# pqn-59 Prion-like (glutamine/asparagine-rich) domain bearing protein pqn-59 in Caenorhabditis elegans

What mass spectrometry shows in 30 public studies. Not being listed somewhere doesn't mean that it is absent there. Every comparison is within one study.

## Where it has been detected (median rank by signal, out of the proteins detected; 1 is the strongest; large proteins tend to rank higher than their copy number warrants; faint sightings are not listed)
gravid adult: rank 260 of 3400 (1 study)
gonad: rank 270 of 2500 (1 study)
whole organism: rank 360 of 3800 (7 studies, 300 to 950)
embryo: rank 380 of 1900 (1 study)
whole body: rank 680 of 5100 (8 studies, middle half 630 to 870)
whole animal: rank 700 of 4700 (4 studies, 580 to 970)
L4 larva: rank 630 of 3800 (2 studies, 570 to 700)
germline: rank 290 of 720 (1 study)
dauer larva: rank 760 of 3100 (1 study)
larva: rank 810 of 3300 (1 study)
adult worm: rank 650 of 2100 (1 study)
intestine: rank 820 of 2100 (1 study)
young adult: rank 1400 of 5400 (1 study)
whole worm: rank 790 of 1400 (1 study)

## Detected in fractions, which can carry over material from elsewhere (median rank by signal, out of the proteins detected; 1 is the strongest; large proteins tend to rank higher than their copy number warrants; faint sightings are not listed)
L4 larva, mitochondria: rank 1100 of 5900 (1 study)
whole-animal lysate, soluble fraction: rank 1100 of 4000 (1 study)

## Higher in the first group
single whole adult Caenorhabditis elegans worms | adult day 10 vs adult day 5 | 1.8× (n=10)
whole adult C. elegans worms | day 5 vs day 1 of adulthood, wild type | 2.7× (n=4)

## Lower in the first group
single whole adult Caenorhabditis elegans worms | adult day 5 vs adult day 1 | 1.7× (n=11)
whole adult Caenorhabditis elegans worms fed E. coli HT115 | adult day 12 vs adult day 2, both control RNAi | 1.6× (n=5)

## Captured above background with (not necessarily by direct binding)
anti-GFP pull-downs from embryos of Caenorhabditis elegans | MEG-1::GFP pull-down vs untagged N2 control | 2.4× (n=2)
streptavidin pull-downs from L4-stage Caenorhabditis elegans worms grown on OP50 with biotin at 25 C | MSTR-1::TurboID pull-down vs wild-type N2 (no TurboID) | quantified only in MSTR-1 TurboID (n=3)
GFP-Trap pull-downs from mitochondrial fractions of Caenorhabditis elegans day 1 adults | mitoUFD pull-down vs mitoGFP control pull-down | quantified only in mitoUFD bait (n=4)
oligo(dT) pull-downs from young adult wild-type Caenorhabditis elegans worms | UV-crosslinked vs non-crosslinked oligo(dT) capture, wild type | 34× (n=2)
oligo(dT) pull-downs from young adult vhl-1(ok161) mutant Caenorhabditis elegans worms | UV-crosslinked vs non-crosslinked oligo(dT) capture, vhl-1(ok161) mutant | 16× (n=2)

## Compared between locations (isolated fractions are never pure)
Caenorhabditis elegans | gonad vs intestine, single-worm tissue | 3.7× higher (n=6)
Caenorhabditis elegans | gonad vs intestine, tissue pooled from five worms | 2.4× higher (n=4)
Caenorhabditis elegans | gonad vs intestine | 6× higher (n=3)